Title: I79_021710 (Serpin H1) in Cricetulus griseus [G3IDD4]

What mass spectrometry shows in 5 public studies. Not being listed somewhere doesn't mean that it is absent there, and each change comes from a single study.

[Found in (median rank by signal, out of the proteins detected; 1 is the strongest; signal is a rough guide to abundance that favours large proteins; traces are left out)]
CHO-K1GS cells  rank 6 of 4700 (1 study)
CHO-K1 cells  rank 54 of 4400 (3 studies, 21 to 120)

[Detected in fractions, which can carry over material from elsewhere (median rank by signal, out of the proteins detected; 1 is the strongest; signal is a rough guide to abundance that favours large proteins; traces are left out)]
CHO cells, subcellular fractions pooled  rank 7 of 4600 (1 study)
CHO cells, culture medium  rank 320 of 1400 (1 study)

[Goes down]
stationary phase (168 h) vs exponential growth phase (96 h) — non-antibody-producing CHO-K1GS cells grown in shake-flask culture — 2.1× (n=4)